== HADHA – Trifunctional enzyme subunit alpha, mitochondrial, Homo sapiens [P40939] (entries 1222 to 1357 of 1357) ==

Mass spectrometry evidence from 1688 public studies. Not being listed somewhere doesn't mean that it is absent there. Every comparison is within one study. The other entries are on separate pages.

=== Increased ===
primary human myotubes differentiated in culture from skeletal muscle myoblasts in serum-free medium; day 10 vs day 1 of differentiation, with IGF1: 1.9-fold (n=4)
neural progenitor cells differentiated from human induced pluripotent stem cells vs human induced pluripotent stem cells; neural progenitor cells vs pluripotent stem cells: 2.1-fold (n=6)
human OMM2.5 uveal melanoma cells expressing Cas9 with a doxycycline-inducible CDS2 sgRNA; doxycycline-induced CDS2 knockout vs DMSO vehicle: 1.4-fold (n=3)
human PANC-1 pancreatic cancer cells; RMC-7977 (168 h) vs DMSO: 1.5-fold (n=3)
pancreatic cells differentiated in vitro from human embryonic stem cell line HUES8; day 59 duct-like organoids vs day 13 pancreatic progenitors: 2.2-fold (n=3)
human PaTu-8902 pancreatic cancer cells; 500 nM brequinar (7 days) vs DMSO: 1.6-fold (n=3)
human PaTu-8902 pancreatic cancer cells; 5 uM brequinar (7 days) vs DMSO: 1.9-fold (n=3)
orthotopic tumours from human LNCaP prostate cancer cells grown in the prostate of male nude mice; castration-resistant LNCaP-AI vs hormone-naive LNCaP tumours: 2.3-fold (n=3)
human RC-K8 lymphoma cell clones; ZNF217 knockout vs wild type: 1.6-fold (n=4)
human ReNcell neural stem cells differentiated into neurons; day 8 vs day 0 of neuronal induction, 2D culture: 1.5-fold (n=2)
human ReNcell neural stem cells differentiated into neurons; day 18 vs day 0 of neuronal induction, 2D culture: 2.1-fold (n=2)
human ReNcell neural stem cells differentiated into neurons; day 3 vs day 0 of neuronal induction, 3D culture: 1.4-fold (n=2)
human ReNcell neural stem cells differentiated into neurons; day 8 vs day 0 of neuronal induction, 3D culture: 1.7-fold (n=2)
human ReNcell neural stem cells differentiated into neurons; day 18 vs day 0 of neuronal induction, 3D culture: 2-fold (n=2)
human RPE1 cells arrested in G1 with palbociclib; palbociclib 6 days vs 2 days: 1.4-fold (n=3)
proteinase K-resistant amyloid-enriched pellet from human RT4 bladder cancer cells; formic acid vs water resuspension of the pellet: 2.4-fold (n=3)
human SH-SY5Y neuroblastoma cells; retinoic acid in 10% FBS for 6 days vs undifferentiated: 2.3-fold (n=3)
human SH-SY5Y neuroblastoma cells; retinoic acid then retinoic acid plus TPA in 10% FBS for 6 days vs undifferentiated: 1.9-fold (n=3)
human SH-SY5Y neuroblastoma cells; retinoic acid in 3% FBS for 6 days vs undifferentiated: 1.8-fold (n=3)
human SH-SY5Y neuroblastoma cells; differentiation for 10 days vs undifferentiated, wild type: 1.9-fold (n=3)
human SW620 colorectal cancer cells; oxaliplatin vs untreated, both with OGT knockdown: 1.6-fold (n=3)
laser-microdissected grey matter of temporal cortex from human post-mortem brain; semantic dementia vs non-demented controls: 1.6-fold (n=22)
PMA-differentiated human THP-1 macrophages; MVA infection (12 h) vs mock-infected (12 h): 1.4-fold (n=2)
PMA-differentiated human THP-1 macrophages; MVA infection with cytosine arabinoside (12 h) vs mock-infected (12 h): 1.4-fold (n=2)
PMA-differentiated human THP-1 macrophages vs human THP-1 cells; PMA-differentiated M0 macrophages vs undifferentiated THP-1 monocytes: 1.7-fold (n=3)
XRNAX interphase extracts from KSHV-infected human TREx-BCBL1-RTA cells; lytic reactivation vs latent, both UV-crosslinked: 38-fold (n=2)
human naive pluripotent stem cells differentiated in 2D culture toward trophectoderm; 2% DMSO vs N2B27 medium without DMSO: 1.7-fold
chromatin fraction of human U2OS cells; H2O2 (60 min) vs untreated: 1.9-fold (n=4)
tissue-engineered human veins; reconditioning with whole blood vs decellularized: 2.4-fold (n=15)

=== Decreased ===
human 22Rv1 prostate cancer cells vs human RWPE-1 benign prostate epithelial cells; 22Rv1 prostate cancer cells vs benign RWPE-1 cells, both in MEM: 1.8-fold (n=3)
extracellular vesicles isolated from human amniotic fluid; term vs second trimester gestation: 3.7-fold (n=6)
ascending colon biopsies from pediatric patients; Crohn's disease affected area vs control: 1.6-fold (n=32)
ascending colon biopsies from pediatric patients; ulcerative colitis affected area vs control: 1.8-fold (n=30)
ascending colon biopsies from pediatric patients; ulcerative colitis affected area vs non-affected area: 1.6-fold (n=9)
primary human brain astrocytes cultured from healthy cortical tissue; HIV-1 and SARS-CoV-2 co-infection vs mock: 1.3-fold (n=3)
primary B cells isolated from human peripheral blood and cultured; EBV infection (2 days) vs uninfected: 1.4-fold (n=3)
primary B cells isolated from human peripheral blood and cultured; EBV infection (4 days) vs uninfected: 1.6-fold (n=3)
primary B cells isolated from human peripheral blood and cultured; EBV infection (7 days) vs uninfected: 1.5-fold (n=3)
human BT-549 breast cancer cells vs human MCF-10A breast epithelial cells; BT-549 triple-negative breast cancer cells vs non-tumorigenic MCF-10A cells: 4.5-fold (n=9)
human C3A hepatocellular carcinoma cells; 3D culture vs 2D culture: 1.7-fold (n=3)
colon tissue from colorectal cancer patients; colorectal cancer tumor vs adjacent normal tissue: 1.6-fold (n=45)
colorectal carcinoma tissue vs colorectal adenoma tissue; colorectal cancer vs adenoma: 1.6-fold (n=30)
cultured human cells; FBL knockdown vs scrambled control, 96 h: 1.3-fold (n=3)
human DU145 prostate cancer cells; GC7 vs untreated: 2.9-fold (n=3)
primary normal human epidermal keratinocytes (NHEK) expanded in culture; UVA irradiation (7 days) vs unirradiated: 1.7-fold (n=3)
crude chromatin fraction of human HEK293 cells; heat shock vs control: 1.6-fold (n=3)
immature hepatocytes (day 16 of differentiation) derived from human embryonic stem cells; HNF4A DNA-binding domain deletion vs wild type, at day 16: 1.8-fold (n=4)
human HT-29 colorectal adenocarcinoma cells; 25 µM mitragynine (24 h) vs DMSO vehicle: 2-fold (n=5)
human HT-29 colorectal adenocarcinoma cells; 50 µM mitragynine (24 h) vs DMSO vehicle: 1.9-fold (n=5)
ileal biopsies from patients with Crohn's disease; ulcer edge vs paired non-involved tissue: 1.5-fold (n=8)
human induced pluripotent stem cells 201B7 vs human dermal fibroblasts HDF1388 in culture; iPSC 201B7 vs parental dermal fibroblasts: 2.8-fold (n=3)
human K029A melanoma cells; chronic BRAF-inhibitor resistant vs parental, both DMSO-treated: 3.5-fold (n=3)
NP-40-soluble proteins of human K562 cells; heat shock (2 h recovery) vs mock shock: 1.4-fold (n=3)
NP-40-soluble proteins of human K562 cells; heat shock (3 h recovery) vs mock shock: 1.4-fold (n=3)
lysosomes isolated by Lyso-IP from human K562 CRISPRi cells (total lysosomal extract); MYLIP knockdown vs non-targeting control: 1.3-fold (n=3)
formalin-fixed paraffin-embedded kidney explant tissue from humans; diabetic kidney disease vs non-diseased kidney: 1.5-fold (n=5)
kidney organoids differentiated from human induced pluripotent stem cells; day 34 vs day 22 of differentiation: 1.6-fold (n=3)
left ventricular myocardium of human hearts; HFrEF without right ventricular dysfunction vs non-failing donor hearts: 1.7-fold (n=10)
left ventricular myocardium of human hearts; HFrEF with right ventricular dysfunction vs non-failing donor hearts: 1.9-fold (n=10)
liver tissue from patients with hepatocellular carcinoma; hepatocellular carcinoma tumor vs adjacent non-tumor tissue: 1.6-fold (n=124)
formalin-fixed paraffin-embedded liver tissue from patients with hepatocellular carcinoma; lymphocyte-rich hepatocellular carcinoma vs adjacent normal tissue: 1.5-fold (n=13)
human LNCaP prostate cancer cells vs human RWPE-1 benign prostate epithelial cells; LNCaP prostate cancer cells vs benign RWPE-1 cells, both in MEM: 1.8-fold (n=3)
membrane proteins from human lung adenocarcinoma cell lines; CL1-5 cell line vs CL1-0 cell line: 2-fold (n=3)
early-stage non-small cell lung cancer tumours; large cell neuroendocrine carcinoma vs adenocarcinoma: 1.4-fold (n=10)
human MCF7 breast cancer cells; long-term estrogen-deprived (LTED) vs parental, both serum-starved and unstimulated: 1.7-fold (n=3)
human MCF7 breast cancer cells; long-term estrogen-deprived (LTED) cells in their own estrogen-free medium vs parental cells in normal medium: 1.5-fold (n=3)
serum-free culture medium of human MDA-MB-231 breast cancer cells; palbociclib (7 days) vs DMSO: 1.4-fold (n=3)
human MDA-MB-231 triple-negative breast cancer cells; TR-57 (150 nM, 48 h) vs DMSO vehicle: 3.6-fold (n=11)
human MDA-MB-231 breast cancer cells vs human MCF-10A breast epithelial cells; MDA-MB-231 triple-negative breast cancer cells vs non-tumorigenic MCF-10A cells: 5.6-fold (n=9)
WHO grade I meningioma tumour tissue from patients; formalin-fixed paraffin-embedded vs fresh frozen preservation: 3.3-fold (n=8)
extracellular vesicles secreted by human MOLM-14 acute myeloid leukemia cells; 100 nM crenolanib vs DMSO control: 1.7-fold (n=3)
extracellular vesicles secreted by human MOLM-14 acute myeloid leukemia cells; 10 nM crenolanib plus 50 nM HPI-1 vs DMSO control: 1.6-fold (n=3)
formalin-fixed paraffin-embedded pancreas tissue from people; pancreatoblastoma vs normal: 1.9-fold (n=9)
human PC3 prostate cancer cells vs human RWPE-1 benign prostate epithelial cells; PC3 prostate cancer cells vs benign RWPE-1 cells, both in MEM: 2-fold (n=3)
human induced pluripotent stem cell-derived retinal pigment epithelium monolayers; 48 h after enzymatic dissociation vs undissociated monolayer: 1.4-fold (n=3)
right ventricular myocardium of human hearts; HFrEF with right ventricular dysfunction vs non-failing donor hearts: 1.8-fold (n=10)
sonicate fluid from arthroplasty components removed at revision surgery from people; periprosthetic joint infection vs non-infectious arthroplasty failure: 2-fold (n=24)
human pluripotent stem cells differentiating into cerebral organoids; 4 days vs 0 min of differentiation: 1.3-fold (n=4)
human TIG-3 diploid fibroblasts; hTERT and SV40 large/small T immortalization vs parental cells: 1.6-fold (n=4)

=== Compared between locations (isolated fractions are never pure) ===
Homo sapiens; embryonal carcinoma cells vs foreskin fibroblasts: 1.7-fold lower (n=3)
Homo sapiens extracellular vesicles; adipocyte-fraction EVs vs stromal vascular fraction EVs: 5.3-fold higher (n=11)
Homo sapiens; primary adipocytes vs stromal vascular fraction: 2.2-fold higher (n=7)
guanidine-HCl extracts of thoracic aortic aneurysm tissue from patients; anion exchange early peak vs protein extract: 2.9-fold lower (n=3)
guanidine-HCl extracts of thoracic aortic aneurysm tissue from patients; anion exchange late peak vs early peak: 2.6-fold higher (n=3)
extracellular vesicles isolated by density gradient from postmortem brain tissue of individuals with Alzheimer's disease; density fraction 4 (endo-lysosomal-enriched EVs) vs fraction 1 (plasma membrane-enriched EVs): 1.5-fold higher (n=8)
extracellular vesicles isolated by density gradient from postmortem brain tissue of individuals with Alzheimer's disease; density fraction 7 (mitochondria-enriched EVs) vs fraction 4 (endo-lysosomal-enriched EVs): 4.9-fold higher (n=8)
extracellular vesicles isolated by density gradient from postmortem brain tissue of individuals with Alzheimer's disease; density fraction 8 vs fraction 1: 8.2-fold higher (n=5)
Homo sapiens CD4+ T cells; membrane/organelle fraction vs cytosol, resting cells: 4.8-fold higher (n=3)
cortical brain tissue of healthy adult humans; isolated cerebral vessels vs bulk cortical tissue: 2.2-fold higher (n=4)
microdissected layers of human developing neocortex; cortical plate vs ventricular zone: 2.2-fold lower (n=4, technical repeats)
Homo sapiens cultured cells; nucleus vs cytoplasm in mock-infected cells: 4.1-fold higher (n=4)
Homo sapiens; embryonic stem cells vs foreskin fibroblasts: 3.3-fold lower (n=3)
Homo sapiens; fibroblasts vs embryonic stem cells: 2-fold higher (n=3)
Homo sapiens; fibroblasts vs iPSCs: 2-fold higher (n=3)
Homo sapiens; foreskin fibroblasts vs H9 embryonic stem cells: 1.4-fold higher (n=3)
Homo sapiens; foreskin fibroblasts vs HS980 embryonic stem cells: 1.5-fold higher (n=3)
Homo sapiens foreskin fibroblasts; nuclear vs cytoplasmic fraction, mock-infected: 1.8-fold lower (n=3)
Homo sapiens; tumor cell regions vs cancer-associated fibroblast regions: 1.6-fold higher (n=3)
Homo sapiens HEK293F cells; nuclear fraction vs cytoplasmic fraction: 2.9-fold lower (n=4)
human HEK293T cells expressing cleavable epitope-tagged REEP5; microsomes vs cell lysate: 2.2-fold lower (n=3)
human HEK293T cells expressing cleavable epitope-tagged SEC61b; microsomes vs cell lysate: 2.9-fold lower (n=3)
Homo sapiens; hepatic stellate cells vs hepatocytes: 8.7-fold lower (n=3)
Homo sapiens; HepG2 cells vs PH5CH hepatocytes: 4-fold higher (n=3)
Homo sapiens; HT-29 cells vs iPSCs: 1.4-fold higher (n=3)
Homo sapiens; HUVECs vs iPSCs: 2.9-fold higher (n=3)
Homo sapiens iPSC-derived cortical neurons; neurites vs somata, wild-type ZNF804A: 1.5-fold lower (n=5)
extracellular vesicles from conditioned medium of human Jurkat cells; 30,000 g pellet vs 10,000 g pellet: 3.9-fold lower (n=3)
extracellular vesicles from conditioned medium of human Jurkat cells; 100,000 g pellet vs 10,000 g pellet: 8.9-fold lower (n=3)
Homo sapiens; liver sinusoidal endothelial cells vs hepatocytes: 17-fold lower (n=3)
Homo sapiens; low-density vs normal-density neutrophils, both after surgery: 2.2-fold higher (n=4)
Homo sapiens; MCF-7 vs HEK293 cells: 2.5-fold higher (n=3)
extracellular vesicles from human MDA-MB-231 breast cancer cells; MoVes vs small EVs: 58-fold higher (n=3)
Homo sapiens; monocytes vs CD8+ T cells: 1.9-fold higher (n=4)
Homo sapiens; hSYN1::dTomato+ neurons vs SOX2::EGFP+ progenitors at day 40: 1.4-fold lower (n=3)
Homo sapiens; stroma vs tumor epithelium: 1.7-fold lower (n=15)
Homo sapiens; PC3 vs 22RV1 cells, both vehicle controls in full medium: 1.9-fold higher (n=2)
Homo sapiens; RKO cells vs iPSCs: 1.8-fold higher (n=3)
Homo sapiens skeletal muscle; type II vs type I fibers, before training: 1.6-fold lower (n=12)
Homo sapiens skeletal muscle fibers; fast-twitch vs slow-twitch fibers, before training: 1.6-fold lower (n=5)
Homo sapiens; subacromial bursa vs supraspinatus tendon: 2.3-fold higher (n=7)
human SW480 colorectal cancer cells; small extracellular vesicles vs cell lysate: quantified only in SW480 lysate (n=3)
human SW480 colorectal cancer cells; small membrane-bound remnants vs cell lysate: 9.6-fold lower (n=3)
human SW620 colorectal cancer cells; small membrane-bound remnants vs cell lysate: 17-fold lower (n=3)
Homo sapiens; fibroblast-like synoviocytes vs mesenchymal stromal cells: 1.6-fold higher (n=5)
Homo sapiens trophectoderm stem cells; extracellular vesicles vs whole cell lysate: 3.6-fold lower (n=6)
Homo sapiens; type 2 vs type 1 fibres, before training: 1.6-fold lower (n=5)
laser-microdissected formalin-fixed post-mortem human brain tissue; white matter vs cortex in control brain: 1.9-fold higher (n=3)

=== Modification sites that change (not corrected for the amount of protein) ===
K334 GlyGly(K) remnant of ubiquitin and ISG15 conjugation (P40939): lipid droplets isolated from oleic acid-treated, Mycobacterium tuberculosis-infected human THP-1 macrophages; ISG15 knockdown vs control: 2.1-fold lower (n=3)
K359 GlyGly(K) remnant of ubiquitin and ISG15 conjugation (P40939): lipid droplets isolated from oleic acid-treated, Mycobacterium tuberculosis-infected human THP-1 macrophages; ISG15 knockdown vs control: 2.9-fold lower (n=3)
K411 GlyGly(K) remnant of ubiquitin and ISG15 conjugation (P40939): lipid droplets isolated from oleic acid-treated, Mycobacterium tuberculosis-infected human THP-1 macrophages; ISG15 knockdown vs control: 2.6-fold lower (n=3)
K60 GlyGly(K) remnant of ubiquitin and ISG15 conjugation (P40939): lipid droplets isolated from oleic acid-treated, Mycobacterium tuberculosis-infected human THP-1 macrophages; ISG15 knockdown vs control: 4-fold lower (n=3)
S56 phosphorylation (P40939): human PANC-1 pancreatic carcinoma cells; vvDD-IL2 vaccinia virus infection vs mock: 1.4-fold lower (n=4)
S756 phosphorylation (P40939): human BE(2)-C MYCN-amplified neuroblastoma cells; vincristine vs untreated: 2-fold higher (n=3)
S756 phosphorylation (P40939): human cardiac myocytes (HCM) in culture; 10% serum (10 min) vs untreated: 1.7-fold lower (n=4)
S756 phosphorylation (P40939): human Jurkat T cells; activation for 6 h vs unstimulated: 1.7-fold higher (n=3)